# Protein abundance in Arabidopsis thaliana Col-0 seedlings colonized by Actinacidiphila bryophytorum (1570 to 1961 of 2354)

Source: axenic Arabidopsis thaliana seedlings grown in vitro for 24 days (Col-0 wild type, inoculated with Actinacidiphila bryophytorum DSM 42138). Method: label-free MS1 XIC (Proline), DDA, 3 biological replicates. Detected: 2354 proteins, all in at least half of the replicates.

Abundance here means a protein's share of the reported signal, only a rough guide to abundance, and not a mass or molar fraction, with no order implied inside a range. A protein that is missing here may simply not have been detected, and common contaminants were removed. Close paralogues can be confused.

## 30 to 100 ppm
gene,protein
AGT2,"Alanine--glyoxylate aminotransferase 2 homolog 1, mitochondrial"
AKHSDH2,"Bifunctional aspartokinase/homoserine dehydrogenase 2, chloroplastic"
ALEU,Thiol protease aleurain
APP2,Aminopeptidase P2
At1g21680,DPP6 N-terminal domain-like protein
At1g65220,ARM repeat superfamily protein
At1g78140,"Uncharacterized methyltransferase At1g78140, chloroplastic"
At2g34040,Apoptosis inhibitory protein 5 (API5)
At2g42690,Phospholipase A1-IIdelta
At3g19010,2-oxoglutarate (2OG) and Fe(II)-dependent oxygenase superfamily protein
At3g44620,protein tyrosine phosphatases
At3g62360,Carbohydrate-binding-like fold
At4g01883,Polyketide cyclase / dehydrase and lipid transport protein
At4g13780,"Methionine--tRNA ligase, cytoplasmic"
At4g28706,pfkB-like carbohydrate kinase family protein
At4g29590,S-adenosyl-L-methionine-dependent methyltransferases superfamily protein
At4g30620,"Nucleoid-associated protein At4g30620, chloroplastic"
At4g35360,Pantothenate kinase
At5g01650,Tautomerase/MIF superfamily protein
At5g11560,catalytics
At5g44320,Eukaryotic translation initiation factor 3 subunit 7 (eIF-3)
At5g65840,Thioredoxin superfamily protein
ATP1,"Probable pterin-4-alpha-carbinolamine dehydratase, chloroplastic"
CAD5,Cinnamyl alcohol dehydrogenase 5
CCD4,"Probable carotenoid cleavage dioxygenase 4, chloroplastic"
CGR2,Probable pectin methylesterase CGR2
CHI-B,Basic endochitinase B
CHLG,"Chlorophyll synthase, chloroplastic"
CPN10,"10 kDa chaperonin, mitochondrial"
CRRSP55,Cysteine-rich repeat secretory protein 55
CYP97B3,"Cytochrome P450 97B3, chloroplastic"
EMB1027,"Arginine--tRNA ligase, chloroplastic/mitochondrial"
FKBP15-1,Peptidyl-prolyl cis-trans isomerase FKBP15-1
G6PD3,"Glucose-6-phosphate 1-dehydrogenase 3, chloroplastic"
GSTU7,Glutathione S-transferase U7
HEME1,"Uroporphyrinogen decarboxylase 1, chloroplastic"
HP30-2,Chloroplastic import inner membrane translocase subunit HP30-2
KAT5,"3-ketoacyl-CoA thiolase 5, peroxisomal"
MRF3,MA3 DOMAIN-CONTAINING TRANSLATION REGULATORY FACTOR 3
MSRB1,"Peptide methionine sulfoxide reductase B1, chloroplastic"
NADP-ME4,"NADP-dependent malic enzyme 4, chloroplastic"
ndhK,"NAD(P)H-quinone oxidoreductase subunit K, chloroplastic"
NOP5-2,Probable nucleolar protein 5-2
PAT,Bifunctional aspartate aminotransferase and glutamate/aspartate-prephenate aminotransferase
PCNA,Proliferating cellular nuclear antigen 1
PER16,Peroxidase 16
PER31,Peroxidase 31
PER57,Peroxidase 57
PFK1,ATP-dependent 6-phosphofructokinase 1
PPD3,"PsbP domain-containing protein 3, chloroplastic"
PYRB,"Aspartate carbamoyltransferase, chloroplastic"
RAD52-2,"DNA repair RAD52-like protein 2, chloroplastic"
RIBA3,"Monofunctional riboflavin biosynthesis protein RIBA 3, chloroplastic"
S-ACP-DES5,"Stearoyl-[acyl-carrier-protein] 9-desaturase 5, chloroplastic"
SCP2,Sterol carrier protein 2
SOT12,Cytosolic sulfotransferase 12
UBP12,Ubiquitin C-terminal hydrolase 12

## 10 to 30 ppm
gene,protein,organism
4CL1,4-coumarate--CoA ligase 1,Arabidopsis thaliana
ABCI8,"Iron-sulfur cluster assembly SufBD family protein ABCI8, chloroplastic",Arabidopsis thaliana
ACA11,"Putative calcium-transporting ATPase 11, plasma membrane-type",Arabidopsis thaliana
ACA4,"Calcium-transporting ATPase 4, plasma membrane-type",Arabidopsis thaliana
ACBP6,Acyl-CoA-binding domain-containing protein 6,Arabidopsis thaliana
ADF4,Actin-depolymerizing factor 4,Arabidopsis thaliana
AHB2,Anaerobic nitrite reductase AHB2,Arabidopsis thaliana
AIG2LB,AIG2-like protein B,Arabidopsis thaliana
AMY3,"Alpha-amylase 3, chloroplastic",Arabidopsis thaliana
ARD2,Acireductone dioxygenase 2,Arabidopsis thaliana
ARD3,Acireductone dioxygenase 3,Arabidopsis thaliana
ARL8A,ADP-ribosylation factor-like protein 8a,Arabidopsis thaliana
ASA2,"Anthranilate synthase alpha subunit 2, chloroplastic",Arabidopsis thaliana
ASD1,Alpha-L-arabinofuranosidase 1,Arabidopsis thaliana
At1g02150,Pentatricopeptide repeat-containing protein At1g02150,Arabidopsis thaliana
At1g04430,Probable methyltransferase PMT8,Arabidopsis thaliana
At1g04850,ubiquitin-associated (UBA)/TS-N domain-containing protein,Arabidopsis thaliana
At1g06550,3-hydroxyisobutyryl-CoA hydrolase-like protein 5,Arabidopsis thaliana
At1g07750,RmlC-like cupins superfamily protein,Arabidopsis thaliana
At1g10510,RNI-like superfamily protein,Arabidopsis thaliana
At1g11930,"Predicted pyridoxal phosphate-dependent enzyme, YBL036C type",Arabidopsis thaliana
At1g12800,"Nucleic acid-binding, OB-fold-like protein",Arabidopsis thaliana
At1g16350,Inosine-5'-monophosphate dehydrogenase 2,Arabidopsis thaliana
At1g16700,"NADH dehydrogenase [ubiquinone] iron-sulfur protein 8-B, mitochondrial",Arabidopsis thaliana
At1g21350,Thioredoxin superfamily protein,Arabidopsis thaliana
At1g21440,Phosphoenolpyruvate carboxylase family protein,Arabidopsis thaliana
At1g22280,Probable protein phosphatase 2C 9,Arabidopsis thaliana
At1g22430,Alcohol dehydrogenase-like 1,Arabidopsis thaliana
At1g27020,unknown protein,Arabidopsis thaliana
At1g29660,GDSL esterase/lipase At1g29660,Arabidopsis thaliana
At1g33811,GDSL esterase/lipase At1g33811,Arabidopsis thaliana
At1g35340,ATP-dependent protease La (LON) domain protein,Arabidopsis thaliana
At1g43560,"Thioredoxin Y2, chloroplastic",Arabidopsis thaliana
At1g44920,unknown protein,Arabidopsis thaliana
At1g50380,Prolyl oligopeptidase family protein,Arabidopsis thaliana
At1g50450,Saccharopine dehydrogenase,Arabidopsis thaliana
At1g52670,Single hybrid motif superfamily protein,Arabidopsis thaliana
At1g54290,Protein translation factor SUI1 homolog 2,Arabidopsis thaliana
At1g54500,Rubredoxin-like superfamily protein,Arabidopsis thaliana
At1g56110,homolog of nucleolar protein NOP56,Arabidopsis thaliana
At1g56580,"Protein of unknown function, DUF538",Arabidopsis thaliana
At1g62640,"Beta-ketoacyl-[acyl-carrier-protein] synthase III, chloroplastic",Arabidopsis thaliana
At1g65560,Zinc-binding dehydrogenase family protein,Arabidopsis thaliana
At1g68590,Small ribosomal subunit protein cS23z,Arabidopsis thaliana
At1g74260,"Probable phosphoribosylformylglycinamidine synthase, chloroplastic/mitochondrial",Arabidopsis thaliana
At1g75220,Sugar transporter ERD6-like 6,Arabidopsis thaliana
At1g75460,ATP-dependent protease La (LON) domain protein,Arabidopsis thaliana
At1g76140,Prolyl oligopeptidase family protein,Arabidopsis thaliana
At1g77060,"Carboxyvinyl-carboxyphosphonate phosphorylmutase, chloroplastic",Arabidopsis thaliana
At1g79010,"NADH dehydrogenase [ubiquinone] iron-sulfur protein 8-A, mitochondrial",Arabidopsis thaliana
At2g03510,SPFH/Band 7/PHB domain-containing membrane-associated protein family,Arabidopsis thaliana
At2g05830,Methylthioribose-1-phosphate isomerase,Arabidopsis thaliana
At2g14610,Pathogenesis-related protein 1,Arabidopsis thaliana
At2g21160,Translocon-associated protein subunit alpha,Arabidopsis thaliana
At2g33255,Haloacid dehalogenase-like hydrolase domain-containing protein At2g33255,Arabidopsis thaliana
At2g33590,NAD(P)-binding Rossmann-fold superfamily protein,Arabidopsis thaliana
At2g35810,unknown protein,Arabidopsis thaliana
At2g35830,unknown protein,Arabidopsis thaliana
At2g43620,Endochitinase At2g43620,Arabidopsis thaliana
At2g47710,Adenine nucleotide alpha hydrolases-like superfamily protein,Arabidopsis thaliana
At3g02880,Probable inactive receptor kinase At3g02880,Arabidopsis thaliana
At3g07460,"Protein of unknown function, DUF538",Arabidopsis thaliana
At3g15450,Aluminium induced protein with YGL and LRDR motifs,Arabidopsis thaliana
At3g20790,NAD(P)-binding Rossmann-fold superfamily protein,Arabidopsis thaliana
At3g22120,cell wall-plasma membrane linker protein,Arabidopsis thaliana
At3g29185,Domain of unknown function (DUF3598),Arabidopsis thaliana
At3g44330,INVOLVED IN: protein processing,Arabidopsis thaliana
At3g46100,"Histidine--tRNA ligase, chloroplastic/mitochondrial",Arabidopsis thaliana
At3g50270,HXXXD-type acyl-transferase family protein,Arabidopsis thaliana
At3g51000,alpha/beta-Hydrolases superfamily protein,Arabidopsis thaliana
At3g53560,Tetratricopeptide repeat (TPR)-like superfamily protein,Arabidopsis thaliana
At3g56460,GroES-like zinc-binding alcohol dehydrogenase family protein,Arabidopsis thaliana
At3g57050,"Cystathionine beta-lyase, chloroplastic",Arabidopsis thaliana
At3g57890,Tubulin binding cofactor C domain-containing protein,Arabidopsis thaliana
At4g01037,"Protein WHAT'S THIS FACTOR 1 homolog, chloroplastic",Arabidopsis thaliana
At4g04320,malonyl-CoA decarboxylase family protein,Arabidopsis thaliana
At4g11175,"Translation initiation factor IF-1, chloroplastic",Arabidopsis thaliana
At4g13180,NAD(P)-binding Rossmann-fold superfamily protein,Arabidopsis thaliana
At4g13500,unknown protein,Arabidopsis thaliana
At4g14100,Uncharacterized protein At4g14100,Arabidopsis thaliana
At4g14930,Survival protein SurE-like phosphatase/nucleotidase,Arabidopsis thaliana
At4g15545,Uncharacterized protein At4g15545,Arabidopsis thaliana
At4g22690,"cytochrome P450, family 706, subfamily A, polypeptide 1",Arabidopsis thaliana
At4g24930,"Thylakoid lumenal 17.9 kDa protein, chloroplastic",Arabidopsis thaliana
At4g28740,FUNCTIONS IN: molecular_function unknown,Arabidopsis thaliana
At4g29670,"Thioredoxin-like 2-2, chloroplastic",Arabidopsis thaliana
At4g29680,Alkaline-phosphatase-like family protein,Arabidopsis thaliana
At4g30310,FGGY family of carbohydrate kinase,Arabidopsis thaliana
At4g33360,NAD(P)-binding Rossmann-fold superfamily protein,Arabidopsis thaliana
At4g34730,"Probable ribosome-binding factor A, chloroplastic",Arabidopsis thaliana
At4g37550,Acetamidase/Formamidase family protein,Arabidopsis thaliana
At4g37560,Acetamidase/Formamidase family protein,Arabidopsis thaliana
At4g39150,DNAJ heat shock N-terminal domain-containing protein,Arabidopsis thaliana
At5g02160,unknown protein,Arabidopsis thaliana
At5g03430,phosphoadenosine phosphosulfate (PAPS) reductase family protein,Arabidopsis thaliana
At5g05200,"Uncharacterized aarF domain-containing protein kinase At5g05200, chloroplastic",Arabidopsis thaliana
At5g13360,Auxin-responsive GH3 family protein,Arabidopsis thaliana
At5g19860,"Protein of unknown function, DUF538",Arabidopsis thaliana
At5g20140,SOUL heme-binding family protein,Arabidopsis thaliana
At5g20160,Ribosomal protein L7Ae/L30e/S12e/Gadd45 family protein,Arabidopsis thaliana
At5g23890,"LOCATED IN: mitochondrion, chloroplast thylakoid membrane, chloroplast, plastid, chloroplast envelope",Arabidopsis thaliana
At5g27450,Mevalonate kinase,Arabidopsis thaliana
At5g27560,Domain of unknown function (DUF1995),Arabidopsis thaliana
At5g38520,alpha/beta-Hydrolases superfamily protein,Arabidopsis thaliana
At5g38830,"Cysteine--tRNA ligase 2, cytoplasmic",Arabidopsis thaliana
At5g39410,Probable mitochondrial saccharopine dehydrogenase-like oxidoreductase At5g39410,Arabidopsis thaliana
At5g39590,TLD-domain containing nucleolar protein,Arabidopsis thaliana
At5g42100,"Glucan endo-1,3-beta-glucosidase 10",Arabidopsis thaliana
At5g44380,Berberine bridge enzyme-like 24,Arabidopsis thaliana
At5g45020,Glutathione S-transferase family protein,Arabidopsis thaliana
At5g47840,"Adenylate kinase 2, chloroplastic",Arabidopsis thaliana
At5g48960,"HAD-superfamily hydrolase, subfamily IG, 5'-nucleotidase",Arabidopsis thaliana
At5g52840,"Probable NADH dehydrogenase [ubiquinone] 1 alpha subcomplex subunit 5, mitochondrial",Arabidopsis thaliana
At5g52970,"Thylakoid lumenal 15.0 kDa protein 2, chloroplastic",Arabidopsis thaliana
At5g53850,Probable bifunctional methylthioribulose-1-phosphate dehydratase/enolase-phosphatase E1,Arabidopsis thaliana
At5g54750,Transport protein particle (TRAPP) component,Arabidopsis thaliana
At5g58090,"Glucan endo-1,3-beta-glucosidase 6",Arabidopsis thaliana
At5g59250,"D-xylose-proton symporter-like 3, chloroplastic",Arabidopsis thaliana
At5g61510,GroES-like zinc-binding alcohol dehydrogenase family protein,Arabidopsis thaliana
At5g62140,unknown protein,Arabidopsis thaliana
ATAB2,"Protein TAB2 homolog, chloroplastic",Arabidopsis thaliana
BAG7,BAG family molecular chaperone regulator 7,Arabidopsis thaliana
BETAB-AD,Beta-adaptin-like protein B,Arabidopsis thaliana
BGAL2,Beta-galactosidase 2,Arabidopsis thaliana
BGAL5,Beta-galactosidase 5,Arabidopsis thaliana
BGLU18,Beta-D-glucopyranosyl abscisate beta-glucosidase,Arabidopsis thaliana
BIG,Auxin transport protein BIG,Arabidopsis thaliana
BSD2,"Protein BUNDLE SHEATH DEFECTIVE 2, chloroplastic",Arabidopsis thaliana
BXL7,Probable beta-D-xylosidase 7,Arabidopsis thaliana
CAO,"Signal recognition particle 43 kDa protein, chloroplastic",Arabidopsis thaliana
CAS1,Cycloartenol synthase,Arabidopsis thaliana
CCB1,"Protein COFACTOR ASSEMBLY OF COMPLEX C SUBUNIT B CCB1, chloroplastic",Arabidopsis thaliana
CDA1,Cytidine deaminase 1,Arabidopsis thaliana
CER2,Protein ECERIFERUM 2,Arabidopsis thaliana
CHS,Chalcone synthase,Arabidopsis thaliana
CITRX,"Thioredoxin-like protein CITRX, chloroplastic",Arabidopsis thaliana
CKA2,Casein kinase II subunit alpha-2,Arabidopsis thaliana
CLC-A,Chloride channel protein CLC-a,Arabidopsis thaliana
CLMP1,Protein CLMP1,Arabidopsis thaliana
CLO,110 kDa U5 small nuclear ribonucleoprotein component CLO,Arabidopsis thaliana
CML12,Calmodulin-like protein 12,Arabidopsis thaliana
CML13,Probable calcium-binding protein CML13,Arabidopsis thaliana
COR47,Dehydrin COR47,Arabidopsis thaliana
CSN3,COP9 signalosome complex subunit 3,Arabidopsis thaliana
CTPA2,"Carboxyl-terminal-processing peptidase 2, chloroplastic",Arabidopsis thaliana
CYC1-1,"Cytochrome c1 1, heme protein, mitochondrial",Arabidopsis thaliana
CYP71B7,Cytochrome P450 71B7,Arabidopsis thaliana
CYP84A1,Cytochrome P450 84A1,Arabidopsis thaliana
CYP97A3,"Protein LUTEIN DEFICIENT 5, chloroplastic",Arabidopsis thaliana
CYS6,Cysteine proteinase inhibitor 6,Arabidopsis thaliana
CYSD1,Bifunctional L-3-cyanoalanine synthase/cysteine synthase D1,Arabidopsis thaliana
CYTB5-E,Cytochrome b5 isoform E,Arabidopsis thaliana
D14,Strigolactone esterase D14,Arabidopsis thaliana
DDB1A,DNA damage-binding protein 1a,Arabidopsis thaliana
DES1,Bifunctional cystathionine gamma-lyase/cysteine synthase,Arabidopsis thaliana
DJ1D,Protein DJ-1 homolog D,Arabidopsis thaliana
DPE1,"4-alpha-glucanotransferase DPE1, chloroplastic/amyloplastic",Arabidopsis thaliana
DPE2,4-alpha-glucanotransferase DPE2,Arabidopsis thaliana
DRG1,Developmentally-regulated G-protein 1,Arabidopsis thaliana
DRG3,Developmentally-regulated G-protein 3,Arabidopsis thaliana
DRP3A,Dynamin-related protein 3A,Arabidopsis thaliana
DRP3B,Dynamin-related protein 3B,Arabidopsis thaliana
ECR,Very-long-chain enoyl-CoA reductase,Arabidopsis thaliana
ECT2,YTH domain-containing protein ECT2,Arabidopsis thaliana
EIF2A,Eukaryotic translation initiation factor 2 subunit alpha,Arabidopsis thaliana
EMB2369,"Leucine--tRNA ligase, chloroplastic/mitochondrial",Arabidopsis thaliana
FAD-OXR,Berberine bridge enzyme-like 22,Arabidopsis thaliana
FAD6,"Omega-6 fatty acid desaturase, chloroplastic",Arabidopsis thaliana
FAP3,"Fatty-acid-binding protein 3, chloroplastic",Arabidopsis thaliana
FAX3,"Protein FATTY ACID EXPORT 3, chloroplastic",Arabidopsis thaliana
FKBP15-2,Peptidyl-prolyl cis-trans isomerase FKBP15-2,Arabidopsis thaliana
FKBP17-2,"Peptidyl-prolyl cis-trans isomerase FKBP17-2, chloroplastic",Arabidopsis thaliana
FLA2,Fasciclin-like arabinogalactan protein 2,Arabidopsis thaliana
FOLD4,"Bifunctional protein FolD 4, chloroplastic",Arabidopsis thaliana
FPS1,"Farnesyl pyrophosphate synthase 1, mitochondrial",Arabidopsis thaliana
FSD2,"Superoxide dismutase [Fe] 2, chloroplastic",Arabidopsis thaliana
FSD3,"Superoxide dismutase [Fe] 3, chloroplastic",Arabidopsis thaliana
FTSZ1,"Cell division protein FtsZ homolog 1, chloroplastic",Arabidopsis thaliana
GAD1,Glutamate decarboxylase 1,Arabidopsis thaliana
GDPDL4,Glycerophosphodiester phosphodiesterase GDPDL4,Arabidopsis thaliana
GET3B,ATPase GET3B,Arabidopsis thaliana
GET3D,"ATPase GET3D, chloroplastic",Arabidopsis thaliana
GGP3,Gamma-glutamyl peptidase 3,Arabidopsis thaliana
GGPPS1,"Heterodimeric geranylgeranyl pyrophosphate synthase large subunit 1, chloroplastic",Arabidopsis thaliana
GLPK,Glycerol kinase,Arabidopsis thaliana
GLTP1,Glycolipid transfer protein 1,Arabidopsis thaliana
GLUTRBP,"Glutamyl-tRNA reductase-binding protein, chloroplastic",Arabidopsis thaliana
GLX2-4,"Probable hydroxyacylglutathione hydrolase 2, chloroplastic",Arabidopsis thaliana
GLY3,"Persulfide dioxygenase ETHE1 homolog, mitochondrial",Arabidopsis thaliana
GPAT4,Glycerol-3-phosphate 2-O-acyltransferase 4,Arabidopsis thaliana
groL,60 kDa chaperonin,Actinacidiphila bryophytorum
GRXC5,"Glutaredoxin-C5, chloroplastic",Arabidopsis thaliana
GRXS14,"Monothiol glutaredoxin-S14, chloroplastic",Arabidopsis thaliana
GSDA,Guanosine deaminase,Arabidopsis thaliana
GSTU16,Glutathione S-transferase U16,Arabidopsis thaliana
GUN4,"Tetrapyrrole-binding protein, chloroplastic",Arabidopsis thaliana
HAT,Zinc finger BED domain-containing protein DAYSLEEPER,Arabidopsis thaliana
HEXO1,Beta-hexosaminidase 1,Arabidopsis thaliana
HMGS,Hydroxymethylglutaryl-CoA synthase,Arabidopsis thaliana
HOP1,Hsp70-Hsp90 organizing protein 1,Arabidopsis thaliana
HSK,Homoserine kinase,Arabidopsis thaliana
HSP70-17,Heat shock 70 kDa protein 17,Arabidopsis thaliana
IF3-4,"Translation initiation factor IF3-4, chloroplastic",Arabidopsis thaliana
ILA,Protein ILITYHIA,Arabidopsis thaliana
IMPL1,"Phosphatase IMPL1, chloroplastic",Arabidopsis thaliana
INVE,"Alkaline/neutral invertase E, chloroplastic",Arabidopsis thaliana
ISE2,DExH-box ATP-dependent RNA helicase DExH15 chloroplastic,Arabidopsis thaliana
JAL33,Jacalin-related lectin 33,Arabidopsis thaliana
KCR1,Very-long-chain 3-oxoacyl-CoA reductase 1,Arabidopsis thaliana
KDSA1,2-dehydro-3-deoxyphosphooctonate aldolase 1,Arabidopsis thaliana
LA1,La protein 1,Arabidopsis thaliana
LACS9,"Long chain acyl-CoA synthetase 9, chloroplastic",Arabidopsis thaliana
LGALDH,L-galactose dehydrogenase,Arabidopsis thaliana
LIL3.2,"Light-harvesting complex-like protein 3 isotype 2, chloroplastic",Arabidopsis thaliana
LSMT-L,"[Fructose-bisphosphate aldolase]-lysine N-methyltransferase, chloroplastic",Arabidopsis thaliana
MAGO,Protein mago nashi homolog,Arabidopsis thaliana
MCCA,"Methylcrotonoyl-CoA carboxylase subunit alpha, mitochondrial",Arabidopsis thaliana
MCCB,"Methylcrotonoyl-CoA carboxylase beta chain, mitochondrial",Arabidopsis thaliana
MDAR3,Monodehydroascorbate reductase 3,Arabidopsis thaliana
MDAR4,"Monodehydroascorbate reductase 4, peroxisomal",Arabidopsis thaliana
MENB,"1,4-dihydroxy-2-naphthoyl-CoA synthase, peroxisomal",Arabidopsis thaliana
MLP34,MLP-like protein 34,Arabidopsis thaliana
MORF8,"Multiple organellar RNA editing factor 8, chloroplastic/mitochondrial",Arabidopsis thaliana
MPK11,Mitogen-activated protein kinase 11,Arabidopsis thaliana
MPK4,Mitogen-activated protein kinase 4,Arabidopsis thaliana
MSRB2,"Peptide methionine sulfoxide reductase B2, chloroplastic",Arabidopsis thaliana
MTERF4,"Transcription termination factor MTERF4, chloroplastic",Arabidopsis thaliana
NCA1,Protein NCA1,Arabidopsis thaliana
ndhJ,"NAD(P)H-quinone oxidoreductase subunit J, chloroplastic",Arabidopsis thaliana
NHL3,NDR1/HIN1-like protein 3,Arabidopsis thaliana
NRP2,NAP1-related protein 2,Arabidopsis thaliana
NSF,Vesicle-fusing ATPase,Arabidopsis thaliana
NUDT20,"Nudix hydrolase 20, chloroplastic",Arabidopsis thaliana
OEP163,"Outer envelope pore protein 16-3, chloroplastic/mitochondrial",Arabidopsis thaliana
OEP24B,"Outer envelope pore protein 24B, chloroplastic",Arabidopsis thaliana
OHP1,"Light-harvesting complex-like protein OHP1, chloroplastic",Arabidopsis thaliana
OTU2,OVARIAN TUMOR DOMAIN-containing deubiquitinating enzyme 2,Arabidopsis thaliana
OVA2,"Isoleucine--tRNA ligase, chloroplastic/mitochondrial",Arabidopsis thaliana
OVA5,"Lysine--tRNA ligase, chloroplastic/mitochondrial",Arabidopsis thaliana
OVA7,"Serine--tRNA ligase, chloroplastic/mitochondrial",Arabidopsis thaliana
P67,"Pentatricopeptide repeat-containing protein At4g16390, chloroplastic",Arabidopsis thaliana
PAP29,Probable inactive purple acid phosphatase 29,Arabidopsis thaliana
PATL3,Patellin-3,Arabidopsis thaliana
PATL4,Patellin-4,Arabidopsis thaliana
PDIL5-2,Protein disulfide-isomerase 5-2,Arabidopsis thaliana
PDX2,Probable pyridoxal 5'-phosphate synthase subunit PDX2,Arabidopsis thaliana
PEX11B,Peroxisomal membrane protein 11B,Arabidopsis thaliana
PFK5,"ATP-dependent 6-phosphofructokinase 5, chloroplastic",Arabidopsis thaliana
PFK7,ATP-dependent 6-phosphofructokinase 7,Arabidopsis thaliana
PFP-ALPHA2,Pyrophosphate--fructose 6-phosphate 1-phosphotransferase subunit alpha 2,Arabidopsis thaliana
PGIP1,Polygalacturonase inhibitor 1,Arabidopsis thaliana
PIP,Proline iminopeptidase,Arabidopsis thaliana
PMAT1,Phenolic glucoside malonyltransferase 1,Arabidopsis thaliana
PMD2,Peroxisomal and mitochondrial division factor 2,Arabidopsis thaliana
PNSB2,"Photosynthetic NDH subunit of subcomplex B 2, chloroplastic",Arabidopsis thaliana
PNSL2,"Photosynthetic NDH subunit of lumenal location 2, chloroplastic",Arabidopsis thaliana
PNSL3,"Photosynthetic NDH subunit of lumenal location 3, chloroplastic",Arabidopsis thaliana
PP2A1,Serine/threonine-protein phosphatase PP2A-1 catalytic subunit,Arabidopsis thaliana
PP2A3,Serine/threonine-protein phosphatase PP2A-3 catalytic subunit,Arabidopsis thaliana
PPA2,Soluble inorganic pyrophosphatase 2,Arabidopsis thaliana
PPD5,"PsbP domain-containing protein 5, chloroplastic",Arabidopsis thaliana
PPI1,Proton pump-interactor 1,Arabidopsis thaliana
PROC1,Pyrroline-5-carboxylate reductase,Arabidopsis thaliana
PSAO,Photosystem I subunit O,Arabidopsis thaliana
PSL5,"Probable glucan 1,3-alpha-glucosidase",Arabidopsis thaliana
PTAC10,Protein PLASTID TRANSCRIPTIONALLY ACTIVE 10,Arabidopsis thaliana
PTP1,Protein-tyrosine-phosphatase PTP1,Arabidopsis thaliana
PU1,"Pullulanase 1, chloroplastic",Arabidopsis thaliana
PUR2,"Phosphoribosylamine--glycine ligase, chloroplastic",Arabidopsis thaliana
PXM16,"Insulin-degrading enzyme-like 1, peroxisomal",Arabidopsis thaliana
PYG7,"Tetratricopeptide repeat domain-containing protein PYG7, chloroplastic",Arabidopsis thaliana
PYR4,"Dihydroorotase, mitochondrial",Arabidopsis thaliana
PYRD,"Riboflavin biosynthesis protein PYRD, chloroplastic",Arabidopsis thaliana
QCR7-1,"Cytochrome b-c1 complex subunit 7-1, mitochondrial",Arabidopsis thaliana
QPT,"Nicotinate-nucleotide pyrophosphorylase [carboxylating], chloroplastic",Arabidopsis thaliana
RABF2B,Ras-related protein RABF2b,Arabidopsis thaliana
RGP5,Probable UDP-arabinopyranose mutase 5,Arabidopsis thaliana
RH8,DEAD-box ATP-dependent RNA helicase 8,Arabidopsis thaliana
RHD3,Protein ROOT HAIR DEFECTIVE 3,Arabidopsis thaliana
RNJ,Ribonuclease J,Arabidopsis thaliana
RP2,"Pyruvate, phosphate dikinase regulatory protein 2",Arabidopsis thaliana
RPN9B,26S proteasome non-ATPase regulatory subunit 13 homolog B,Arabidopsis thaliana
rpoB,DNA-directed RNA polymerase subunit beta,Arabidopsis thaliana
rpoC2,DNA-directed RNA polymerase subunit beta'',Arabidopsis thaliana
RPP1A,Large ribosomal subunit protein P1w,Arabidopsis thaliana
RPP1C,Large ribosomal subunit protein P1y,Arabidopsis thaliana
RPS17,Small ribosomal subunit protein uS17c,Arabidopsis thaliana
RPS21B,Small ribosomal subunit protein eS21z,Arabidopsis thaliana
RZ1C,Glycine-rich RNA-binding protein RZ1C,Arabidopsis thaliana
SCPL26,Serine carboxypeptidase-like 26,Arabidopsis thaliana
SCPL42,Serine carboxypeptidase-like 42,Arabidopsis thaliana
SDH5,"Succinate dehydrogenase subunit 5, mitochondrial",Arabidopsis thaliana
SDRA,Short-chain dehydrogenase/reductase SDRA,Arabidopsis thaliana
SEC13B,Protein transport protein SEC13 homolog B,Arabidopsis thaliana
SKL1,"Probable inactive shikimate kinase like 1, chloroplastic",Arabidopsis thaliana
SMT1,Cycloartenol-C-24-methyltransferase,Arabidopsis thaliana
SNF4,Sucrose nonfermenting 4-like protein,Arabidopsis thaliana
SOT18,Cytosolic sulfotransferase 18,Arabidopsis thaliana
SSL4,Protein STRICTOSIDINE SYNTHASE-LIKE 4,Arabidopsis thaliana
STR10,Rhodanese-like domain-containing protein 10,Arabidopsis thaliana
STR11,"Rhodanese-like domain-containing protein 11, chloroplastic",Arabidopsis thaliana
STR2,Thiosulfate/3-mercaptopyruvate sulfurtransferase 2,Arabidopsis thaliana
SUFE1,"SufE-like protein 1, chloroplastic/mitochondrial",Arabidopsis thaliana
SUR1,S-alkyl-thiohydroximate lyase SUR1,Arabidopsis thaliana
TCTP2,Translationally controlled tumor protein 2,Arabidopsis thaliana
TH1,"Thiamine biosynthetic bifunctional enzyme TH1, chloroplastic",Arabidopsis thaliana
TIC20-II,"Protein TIC 20-II, chloroplastic",Arabidopsis thaliana
TIF3K1,Eukaryotic translation initiation factor 3 subunit K,Arabidopsis thaliana
TPC1,Two pore calcium channel protein 1,Arabidopsis thaliana
TRN1,Transportin-1,Arabidopsis thaliana
TSA1,"Tryptophan synthase alpha chain, chloroplastic",Arabidopsis thaliana
TWN2,"Valine--tRNA ligase, mitochondrial 1",Arabidopsis thaliana
U2A',U2 small nuclear ribonucleoprotein A',Arabidopsis thaliana
UBC9,SUMO-conjugating enzyme UBC9,Arabidopsis thaliana
UBP13,Ubiquitin C-terminal hydrolase 13,Arabidopsis thaliana
UBP6,Ubiquitin carboxyl-terminal hydrolase 6,Arabidopsis thaliana
UCR1-1,"Cytochrome b-c1 complex subunit Rieske-1, mitochondrial",Arabidopsis thaliana
UEV1C,Ubiquitin-conjugating enzyme E2 variant 1C,Arabidopsis thaliana
UGT78D1,Flavonol-3-O-rhamnosyltransferase,Arabidopsis thaliana
UGT78D2,Flavonol 3-O-glucosyltransferase,Arabidopsis thaliana
UGT84A3,UDP-glycosyltransferase 84A3,Arabidopsis thaliana
UGT85A1,UDP-glycosyltransferase 85A1,Arabidopsis thaliana
UMK3,UMP-CMP kinase 3,Arabidopsis thaliana
UPL2,E3 ubiquitin-protein ligase UPL2,Arabidopsis thaliana
UVR8,Ultraviolet-B receptor UVR8,Arabidopsis thaliana
VHA-c2,V-type proton ATPase subunit c2,Arabidopsis thaliana
VHA-G1,V-type proton ATPase subunit G1,Arabidopsis thaliana
VLN2,Villin-2,Arabidopsis thaliana
VPS26B,Vacuolar protein sorting-associated protein 26B,Arabidopsis thaliana
VSR4,Vacuolar-sorting receptor 4,Arabidopsis thaliana
VTC4,Inositol-phosphate phosphatase,Arabidopsis thaliana
VTE1,"Tocopherol cyclase, chloroplastic",Arabidopsis thaliana
XK2,Xylulose kinase 2,Arabidopsis thaliana
Y3IP1,"Ycf3-interacting protein 1, chloroplastic",Arabidopsis thaliana
YKT61,VAMP-like protein YKT61,Arabidopsis thaliana